# Protein abundance in mouse liver after control PBS injection (rows 1–309 of 4023)

Mice were injected with phosphate-buffered saline as the vehicle control for a study of how the liver responds to insulin, and their livers were collected at several times over the following four hours. Here the control samples are treated together as a view of the normal liver proteome. Proteins were separated by gel electrophoresis before digestion and mass spectrometry.

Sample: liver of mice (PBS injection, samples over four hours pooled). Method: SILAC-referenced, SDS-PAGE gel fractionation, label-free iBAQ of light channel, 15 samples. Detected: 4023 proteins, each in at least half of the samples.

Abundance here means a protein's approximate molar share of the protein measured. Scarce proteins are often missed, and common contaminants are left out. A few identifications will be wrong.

1. Bhmt Betaine--homocysteine S-methyltransferase 1  2.4%
2. Gstp1/Gstp2 Glutathione S-transferase P 1  1.9%
3. Ass1 Argininosuccinate synthase  1.8%
4. Adh1 Alcohol dehydrogenase 1  1.2%
5. Atp5f1b ATP synthase F(1) complex catalytic subunit beta, mitochondrial  1.2%
6. Acaa2 3-ketoacyl-CoA thiolase, mitochondrial  1.2%
7. Mup1 Major urinary protein 1  1.2%
8. Aldob Fructose-bisphosphate aldolase B  1.1%
9. Cps1 Carbamoyl-phosphate synthase [ammonia], mitochondrial  1%
10. Gapdh Glyceraldehyde-3-phosphate dehydrogenase  1%
11. Arg1 Arginase-1  1%
12. Ca3 Carbonic anhydrase 3  0.96%
13. Actg1 Actin, cytoplasmic 2  0.91%
14. Aldh2 Aldehyde dehydrogenase, mitochondrial  0.9%
15. Gnmt Glycine N-methyltransferase  0.84%
16. Hmgcs2 Hydroxymethylglutaryl-CoA synthase, mitochondrial  0.82%
17. Gstm1 Glutathione S-transferase Mu 1  0.78%
18. Ahcy Adenosylhomocysteinase  0.78%
19. Eef1a1 Elongation factor 1-alpha 1  0.77%
20. Aldh1a1 Aldehyde dehydrogenase 1A1  0.76%
21. Fbp1 Fructose-1,6-bisphosphatase 1  0.74%
22. Selenbp2 Selenium-binding protein 2  0.74%
23. Cat Catalase  0.72%
24. Prdx1 Peroxiredoxin-1  0.7%
25. Alb Albumin  0.69%
26. Glud1 Glutamate dehydrogenase 1, mitochondrial  0.66%
27. Rgn Regucalcin  0.65%
28. Mat1a S-adenosylmethionine synthase isoform type-1  0.61%
29. Sord Sorbitol dehydrogenase  0.61%
30. Atp5f1a ATP synthase F(1) complex subunit alpha, mitochondrial  0.6%
31. Uox Uricase  0.57%
32. Inmt Indolethylamine N-methyltransferase  0.56%
33. Etfb Electron transfer flavoprotein subunit beta  0.56%
34. Otc Ornithine transcarbamylase, mitochondrial  0.55%
35. Akr1c6 Estradiol 17 beta-dehydrogenase 5  0.55%
36. Gsta3 Glutathione S-transferase A3  0.53%
37. Hspd1 60 kDa heat shock protein, mitochondrial  0.52%
38. Fah Fumarylacetoacetase  0.51%
39. Krt18 Keratin, type I cytoskeletal 18  0.5%
40. Gstm2 Glutathione S-transferase Mu 2  0.48%
41. Got2 Aspartate aminotransferase, mitochondrial  0.47%
42. Eno1 Alpha-enolase  0.46%
43. Etfa Electron transfer flavoprotein subunit alpha, mitochondrial  0.45%
44. Krt8 Keratin, type II cytoskeletal 8  0.43%
45. Aldh1l1 Cytosolic 10-formyltetrahydrofolate dehydrogenase  0.41%
46. Mdh1 Malate dehydrogenase, cytoplasmic  0.39%
47. Ces3a Carboxylesterase 3A  0.39%
48. Asl Argininosuccinate lyase  0.39%
49. Ephx2 Bifunctional epoxide hydrolase 2  0.39%
50. Rps27a/Ubb/Ubc Ubiquitin-ribosomal protein eS31 fusion protein  0.37%
51. Scp2 Sterol carrier protein 2  0.37%
52. Tubb4b Tubulin beta-4B chain  0.37%
53. Hspa5 Endoplasmic reticulum chaperone BiP  0.36%
54. Hspa8 Heat shock cognate 71 kDa protein  0.36%
55. Sardh Sarcosine dehydrogenase, mitochondrial  0.35%
56. Hpd 4-hydroxyphenylpyruvate dioxygenase  0.35%
57. Uqcrc1 Cytochrome b-c1 complex subunit 1, mitochondrial  0.34%
58. Adh5 Alcohol dehydrogenase class-3  0.34%
59. P4hb Protein disulfide-isomerase  0.34%
60. Adk Adenosine kinase  0.32%
61. Acox1 Peroxisomal acyl-coenzyme A oxidase 1  0.32%
62. Tst Thiosulfate sulfurtransferase  0.31%
63. Aldh7a1 Alpha-aminoadipic semialdehyde dehydrogenase  0.31%
64. Glul Glutamine synthetase  0.3%
65. Uqcrc2 Cytochrome b-c1 complex subunit 2, mitochondrial  0.3%
66. Ldha L-lactate dehydrogenase A chain  0.3%
67. Hspa9 Stress-70 protein, mitochondrial  0.3%
68. Aldh6a1 Methylmalonate-semialdehyde/malonate-semialdehyde dehydrogenase [acylating], mitochondrial  0.3%
69. Slc25a5 ADP/ATP translocase 2  0.29%
70. Tpi1 Triosephosphate isomerase  0.29%
71. Acsl1 Long-chain-fatty-acid--CoA ligase 1  0.28%
72. Pah Phenylalanine-4-hydroxylase  0.28%
73. Hsp90ab1 Heat shock protein HSP 90-beta  0.28%
74. Gstz1 Maleylacetoacetate isomerase  0.28%
75. Mdh2 Malate dehydrogenase, mitochondrial  0.27%
76. Acat1 Acetyl-CoA acetyltransferase, mitochondrial  0.27%
77. Prdx6 Peroxiredoxin-6  0.27%
78. Comt Catechol O-methyltransferase  0.27%
79. Pgk1 Phosphoglycerate kinase 1  0.26%
80. Gpx1 Glutathione peroxidase 1  0.26%
81. Echs1 Enoyl-CoA hydratase, mitochondrial  0.26%
82. Hadha Trifunctional enzyme subunit alpha, mitochondrial  0.25%
83. Aldh4a1 Delta-1-pyrroline-5-carboxylate dehydrogenase, mitochondrial  0.25%
84. Hadhb Trifunctional enzyme subunit beta, mitochondrial  0.25%
85. Hbb-bs Beta-globin  0.24%
86. Hgd Homogentisate 1,2-dioxygenase  0.24%
87. Haao 3-hydroxyanthranilate 3,4-dioxygenase  0.24%
88. Idh1 Isocitrate dehydrogenase [NADP] cytoplasmic  0.24%
89. Ugt1a1 UDP-glucuronosyltransferase 1A1  0.24%
90. Ndrg2 Protein NDRG2  0.24%
91. Cth Cystathionine gamma-lyase  0.23%
92. Tkfc Triokinase/FMN cyclase  0.23%
93. Eci1 Enoyl-CoA delta isomerase 1, mitochondrial  0.23%
94. Tuba1a Tubulin alpha-1A chain  0.23%
95. Fh Fumarate hydratase, mitochondrial  0.23%
96. Acadl Long-chain specific acyl-CoA dehydrogenase, mitochondrial  0.22%
97. Qdpr Dihydropteridine reductase  0.22%
98. Hadh Hydroxyacyl-coenzyme A dehydrogenase, mitochondrial  0.22%
99. Acaa1b 3-ketoacyl-CoA thiolase B, peroxisomal  0.21%
100. Cyp2f2 Cytochrome P450 2F2  0.21%
101. Grhpr Glyoxylate reductase/hydroxypyruvate reductase  0.21%
102. Hnrnpa2b1 Heterogeneous nuclear ribonucleoproteins A2/B1  0.21%
103. Ces1d Carboxylesterase 1D  0.21%
104. Pdia3 Protein disulfide-isomerase A3  0.21%
105. Slc27a2 Long-chain fatty acid transport protein 2  0.21%
106. Glyat Glycine N-acyltransferase  0.2%
107. Atp5f1c ATP synthase F(1) complex subunit gamma, mitochondrial  0.2%
108. Got1 Aspartate aminotransferase, cytoplasmic  0.2%
109. Calr Calreticulin  0.2%
110. Sod2 Superoxide dismutase [Mn], mitochondrial  0.19%
111. Ywhae 14-3-3 protein epsilon  0.19%
112. Pck1 Phosphoenolpyruvate carboxykinase, cytosolic [GTP]  0.19%
113. Cyp2e1 Cytochrome P450 2E1  0.19%
114. Phb1 Prohibitin 1  0.19%
115. Actc1 Actin, alpha cardiac muscle 1  0.19%
116. Pgam1 Phosphoglycerate mutase 1  0.19%
117. Acsf2 Medium-chain acyl-CoA ligase ACSF2, mitochondrial  0.19%
118. Oat Ornithine aminotransferase, mitochondrial  0.19%
119. Pc Pyruvate carboxylase, mitochondrial  0.19%
120. Serpina1a Alpha-1-antitrypsin 1-1  0.19%
121. Acads Short-chain specific acyl-CoA dehydrogenase, mitochondrial  0.19%
122. Rplp0 Large ribosomal subunit protein uL10  0.18%
123. Acadm Medium-chain specific acyl-CoA dehydrogenase, mitochondrial  0.18%
124. Lap3 Cytosol aminopeptidase  0.18%
125. Ugt2b1 UDP-glucuronosyltransferase  0.18%
126. Dmgdh Dimethylglycine dehydrogenase, mitochondrial  0.18%
127. Ivd Isovaleryl-CoA dehydrogenase, mitochondrial  0.18%
128. Pygl Glycogen phosphorylase, liver form  0.18%
129. Hsp90b1 Endoplasmin  0.18%
130. Suclg1 Succinate--CoA ligase [ADP/GDP-forming] subunit alpha, mitochondrial  0.17%
131. Mtarc2 Mitochondrial amidoxime reducing component 2  0.17%
132. Aldh9a1 4-trimethylaminobutyraldehyde dehydrogenase  0.17%
133. Glo1 Lactoylglutathione lyase  0.17%
134. Hsd17b10 3-hydroxyacyl-CoA dehydrogenase type-2  0.17%
135. Ugt2b17 UDP-glucuronosyltransferase 2B17  0.17%
136. Acsm1 Acyl-coenzyme A synthetase ACSM1, mitochondrial  0.17%
137. Phb2 Prohibitin-2  0.16%
138. Decr1 2,4-dienoyl-CoA reductase [(3E)-enoyl-CoA-producing], mitochondrial  0.16%
139. Akr1a1 Aldo-keto reductase family 1 member A1  0.16%
140. Suclg2 Succinate--CoA ligase [GDP-forming] subunit beta, mitochondrial  0.16%
141. Pecr Peroxisomal trans-2-enoyl-CoA reductase  0.16%
142. Sdha Succinate dehydrogenase [ubiquinone] flavoprotein subunit, mitochondrial  0.15%
143. Atp5po ATP synthase peripheral stalk subunit OSCP, mitochondrial  0.15%
144. Tkt Transketolase  0.15%
145. Vdac1 Non-selective voltage-gated ion channel VDAC1  0.15%
146. Aco2 Aconitate hydratase, mitochondrial  0.15%
147. Rdh7 Retinol dehydrogenase 7  0.15%
148. Esd S-formylglutathione hydrolase  0.15%
149. Bdh1 D-beta-hydroxybutyrate dehydrogenase, mitochondrial  0.15%
150. Hsd11b1 11-beta-hydroxysteroid dehydrogenase 1  0.14%
151. Gstt1 Glutathione S-transferase theta-1  0.14%
152. Pgrmc1 Membrane-associated progesterone receptor component 1  0.14%
153. Serpina3k Serine protease inhibitor A3K  0.14%
154. Gcdh Glutaryl-CoA dehydrogenase, mitochondrial  0.14%
155. Uqcrfs1 Cytochrome b-c1 complex subunit Rieske, mitochondrial  0.14%
156. Fmo5 Flavin-containing monooxygenase 5  0.14%
157. Ywhaz 14-3-3 protein zeta/delta  0.14%
158. Ppa1 Inorganic pyrophosphatase  0.14%
159. Ugt2b36 UDP-glucuronosyltransferase  0.13%
160. Aadac Arylacetamide deacetylase  0.13%
161. Atp5pd ATP synthase peripheral stalk subunit d, mitochondrial  0.13%
162. Gpd1 Glycerol-3-phosphate dehydrogenase [NAD(+)], cytoplasmic  0.13%
163. Pgm1 Phosphoglucomutase-1  0.13%
164. Aldh8a1 2-aminomuconic semialdehyde dehydrogenase  0.13%
165. Acat3 Acetyl-Coenzyme A acetyltransferase 3  0.13%
166. Rack1 Small ribosomal subunit protein RACK1  0.13%
167. Ftcd Formimidoyltransferase-cyclodeaminase  0.13%
168. Keg1 Glycine N-acyltransferase-like protein Keg1  0.13%
169. Rps3a Small ribosomal subunit protein eS1  0.13%
170. Hibadh 3-hydroxyisobutyrate dehydrogenase, mitochondrial  0.13%
171. Sec14l2 SEC14-like protein 2  0.13%
172. Gpt Alanine aminotransferase 1  0.13%
173. Aldh1a7 Aldehyde dehydrogenase, cytosolic 1  0.13%
174. Eef2 Elongation factor 2  0.13%
175. Cyb5r3 NADH-cytochrome b5 reductase 3  0.13%
176. Nudt7 Peroxisomal coenzyme A diphosphatase NUDT7  0.13%
177. Ces1f Carboxylesterase 1F  0.13%
178. Ces3b Carboxylesterase 3B  0.13%
179. Ak2 Adenylate kinase 2, mitochondrial  0.12%
180. Sucla2 Succinate--CoA ligase [ADP-forming] subunit beta, mitochondrial  0.12%
181. Idh2 Isocitrate dehydrogenase [NADP], mitochondrial  0.12%
182. Hnrnpa3 Heterogeneous nuclear ribonucleoprotein A3  0.12%
183. Tmt1b Thiol S-methyltransferase TMT1B  0.12%
184. Sult2a8 Sulfotransferase 2A8  0.12%
185. Abat 4-aminobutyrate aminotransferase, mitochondrial  0.12%
186. Rps3 Small ribosomal subunit protein uS3  0.12%
187. Sds L-serine dehydratase/L-threonine deaminase  0.12%
188. Anxa5 Annexin A5  0.12%
189. Atp5pb ATP synthase peripheral stalk subunit b, mitochondrial  0.12%
190. Slc25a13 Electrogenic aspartate/glutamate antiporter SLC25A13, mitochondrial  0.11%
191. Ehhadh Peroxisomal bifunctional enzyme  0.11%
192. Akr1c14 3-alpha-hydroxysteroid dehydrogenase type 1  0.11%
193. Tpt1 Translationally-controlled tumor protein  0.11%
194. Vcp Transitional endoplasmic reticulum ATPase  0.11%
195. Gm4952 Glycine N-acyltransferase-like protein  0.11%
196. Hoga1 4-hydroxy-2-oxoglutarate aldolase, mitochondrial  0.11%
197. Hmgcl Hydroxymethylglutaryl-CoA lyase, mitochondrial  0.11%
198. Slc25a3 Solute carrier family 25 member 3  0.11%
199. Aldh1b1 Aldehyde dehydrogenase X, mitochondrial  0.11%
200. Akr1d1 Aldo-keto reductase family 1 member D1  0.11%
201. H1-2 Histone H1.2  0.11%
202. Rps8 Small ribosomal subunit protein eS8  0.11%
203. Pbld2 Phenazine biosynthesis-like domain-containing protein 2  0.11%
204. Ugp2 UTP--glucose-1-phosphate uridylyltransferase  0.11%
205. Hba Hemoglobin subunit alpha  0.11%
206. Ugt2b34 UDP-glucuronosyltransferase  0.11%
207. Nipsnap1 Protein NipSnap homolog 1  0.1%
208. Abhd14b Putative protein-lysine deacylase ABHD14B  0.1%
209. Asgr1 Asialoglycoprotein receptor 1  0.1%
210. Cyp2c54 Cytochrome P450 2C54  0.1%
211. Sdhb Succinate dehydrogenase [ubiquinone] iron-sulfur subunit, mitochondrial  0.1%
212. Lman1 Protein ERGIC-53  0.099%
213. Rps4x Small ribosomal subunit protein eS4  0.099%
214. Blvrb Flavin reductase (NADPH)  0.099%
215. Cyp2d9 Cytochrome P450 2D9  0.098%
216. Khk Ketohexokinase  0.097%
217. Cyp3a11 Cytochrome P450 3A11  0.097%
218. Hsp90aa1 Heat shock protein HSP 90-alpha  0.097%
219. Ppib Peptidyl-prolyl cis-trans isomerase B  0.097%
220. Hal Histidine ammonia-lyase  0.096%
221. Q91V76 Ester hydrolase C11orf54 homolog  0.096%
222. Ywhag 14-3-3 protein gamma  0.096%
223. Prdx3 Thioredoxin-dependent peroxide reductase, mitochondrial  0.096%
224. Cpt2 Carnitine O-palmitoyltransferase 2, mitochondrial  0.095%
225. Aldh3a2 Aldehyde dehydrogenase family 3 member A2  0.095%
226. Cyp2d26 Cytochrome P450 2D26  0.094%
227. Gpi Glucose-6-phosphate isomerase  0.094%
228. Park7 Parkinson disease protein 7 homolog  0.094%
229. Kmo Kynurenine 3-monooxygenase  0.093%
230. Bphl Serine hydrolase BPHL  0.093%
231. Ces2a Pyrethroid hydrolase Ces2a  0.093%
232. Dld Dihydrolipoyl dehydrogenase, mitochondrial  0.093%
233. Ak3 GTP:AMP phosphotransferase AK3, mitochondrial  0.093%
234. Alad Delta-aminolevulinic acid dehydratase  0.093%
235. Rpl7a Large ribosomal subunit protein eL8  0.093%
236. Stard10 START domain-containing protein 10  0.092%
237. Rpsa Small ribosomal subunit protein uS2  0.092%
238. Cyp2c29 Cytochrome P450 2C29  0.092%
239. Tufm Elongation factor Tu, mitochondrial  0.092%
240. Dlst Dihydrolipoyllysine-residue succinyltransferase component of 2-oxoglutarate dehydrogenase complex, mitochondrial  0.092%
241. Gsta1 Glutathione S-transferase A1  0.091%
242. Cyp2a12 Cytochrome P450 2A12  0.091%
243. Agxt Alanine--glyoxylate aminotransferase  0.091%
244. Prdx2 Peroxiredoxin-2  0.091%
245. Pdia6 Protein disulfide-isomerase A6  0.09%
246. Ech1 Delta(3,5)-Delta(2,4)-dienoyl-CoA isomerase, mitochondrial  0.09%
247. Etfdh Electron transfer flavoprotein-ubiquinone oxidoreductase, mitochondrial  0.09%
248. Hsd17b4 Peroxisomal multifunctional enzyme type 2  0.09%
249. Hnrnpk Heterogeneous nuclear ribonucleoprotein K  0.089%
250. Cyb5b Cytochrome b5 type B  0.089%
251. Eef1g Elongation factor 1-gamma  0.089%
252. Hibch 3-hydroxyisobutyryl-CoA hydrolase, mitochondrial  0.088%
253. Por NADPH--cytochrome P450 reductase  0.088%
254. Rpn1 Dolichyl-diphosphooligosaccharide--protein glycosyltransferase subunit 1  0.088%
255. Dbt Lipoamide acyltransferase component of branched-chain alpha-keto acid dehydrogenase complex, mitochondrial  0.088%
256. Pbld1 Phenazine biosynthesis-like domain-containing protein 1  0.087%
257. Baat Bile acid-CoA:amino acid N-acyltransferase  0.087%
258. Msra Mitochondrial peptide methionine sulfoxide reductase  0.087%
259. Acadvl Very long-chain specific acyl-CoA dehydrogenase, mitochondrial  0.087%
260. Mthfd1 C-1-tetrahydrofolate synthase, cytoplasmic  0.086%
261. Cbr1 Carbonyl reductase [NADPH] 1  0.086%
262. Rpl3 Large ribosomal subunit protein uL3  0.086%
263. Ndufs3 NADH dehydrogenase [ubiquinone] iron-sulfur protein 3, mitochondrial  0.085%
264. Eef1b Elongation factor 1-beta  0.085%
265. Maob Amine oxidase [flavin-containing] B  0.085%
266. Cyp27a1 Sterol 26-hydroxylase, mitochondrial  0.085%
267. Ldhd Probable D-lactate dehydrogenase, mitochondrial  0.084%
268. Akr1c13 Aldo-keto reductase family 1 member C13  0.084%
269. Ebp 3-beta-hydroxysteroid-Delta(8),Delta(7)-isomerase  0.084%
270. Slc25a15 Mitochondrial ornithine transporter 1  0.083%
271. Shmt1 Serine hydroxymethyltransferase, cytosolic  0.083%
272. Pebp1 Phosphatidylethanolamine-binding protein 1  0.083%
273. Hacl1 2-hydroxyacyl-CoA lyase 1  0.082%
274. Sephs2 Selenide, water dikinase 2  0.082%
275. Rpl5 Large ribosomal subunit protein uL18  0.082%
276. Lactb2 Endoribonuclease LACTB2  0.082%
277. Gdi2 Rab GDP dissociation inhibitor beta  0.081%
278. Mup10 Major urinary protein 10  0.081%
279. Cyc1 Cytochrome c1, heme protein, mitochondrial  0.081%
280. Ephx1 Epoxide hydrolase 1  0.081%
281. Galm Galactose mutarotase  0.081%
282. Aco1 Cytoplasmic aconitate hydratase  0.081%
283. Slc27a5 Long-chain fatty acid transport protein 5  0.08%
284. Pon1 Serum paraoxonase/arylesterase 1  0.079%
285. Rps2 Small ribosomal subunit protein uS5  0.079%
286. Aifm1 Apoptosis-inducing factor 1, mitochondrial  0.079%
287. Aspdh Aspartate dehydrogenase domain-containing protein  0.078%
288. Amacr Alpha-methylacyl-CoA racemase  0.078%
289. Echdc3 Enoyl-CoA hydratase domain-containing protein 3, mitochondrial  0.078%
290. Amdhd1 Probable imidazolonepropionase  0.078%
291. Gstk1 Glutathione S-transferase kappa 1  0.078%
292. Cyp1a2 Cytochrome P450 1A2  0.077%
293. Akr7a2 Aflatoxin B1 aldehyde reductase member 2  0.077%
294. Mtch2 Mitochondrial carrier homolog 2  0.077%
295. Shmt2 Serine hydroxymethyltransferase, mitochondrial  0.076%
296. Rps7 Small ribosomal subunit protein eS7  0.076%
297. Dhdh Trans-1,2-dihydrobenzene-1,2-diol dehydrogenase  0.075%
298. Aass Alpha-aminoadipic semialdehyde synthase, mitochondrial  0.075%
299. Rpn2 Dolichyl-diphosphooligosaccharide--protein glycosyltransferase subunit 2  0.074%
300. Rpl10a Large ribosomal subunit protein uL1  0.074%
301. Ethe1 Persulfide dioxygenase ETHE1, mitochondrial  0.074%
302. Cmbl Carboxymethylenebutenolidase homolog  0.074%
303. Nit2 Omega-amidase NIT2  0.074%
304. Glyctk Glycerate kinase  0.074%
305. Ugdh UDP-glucose 6-dehydrogenase  0.074%
306. Pdia4 Protein disulfide-isomerase A4  0.073%
307. Isoc2a Isochorismatase domain-containing protein 2A  0.073%
308. Gulo L-gulonolactone oxidase  0.073%
309. Rpl6 Large ribosomal subunit protein eL6  0.073%

Urea cycle enzymes (Cps1, Ass1, Otc, Asl, Arg1) and methionine–homocysteine cycle enzymes (Bhmt, Gnmt, Ahcy, Mat1a) rank among the most abundant proteins, as expected for hepatocytes. Detoxification enzymes such as glutathione S-transferases, alcohol and aldehyde dehydrogenases and catalase are also prominent. Major urinary protein 1 is a secreted protein made in large amounts by mouse liver.